== V5GM17, Putative secreted protein, Ixodes ricinus ==

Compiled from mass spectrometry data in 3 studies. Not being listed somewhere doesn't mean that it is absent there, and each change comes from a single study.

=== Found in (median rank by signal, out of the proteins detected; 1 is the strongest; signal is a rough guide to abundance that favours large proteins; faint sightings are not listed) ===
• midgut	no. 340 of 820 (3 studies, 290 to 500)

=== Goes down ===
• midgut of Ixodes ricinus nymphs | two days of feeding vs unfed | quantified only in unfed (n=3)
• midgut of Ixodes ricinus nymphs | fully fed vs unfed | quantified only in unfed (n=3)
• midgut of adult female Ixodes ricinus ticks | 1 day of feeding vs unfed | 3.9x (n=3)
• midgut of adult female Ixodes ricinus ticks | 3 days of feeding vs unfed | 8.2x (n=3)
• midgut of adult female Ixodes ricinus ticks | 5 days of feeding vs unfed | 3.6x (n=3)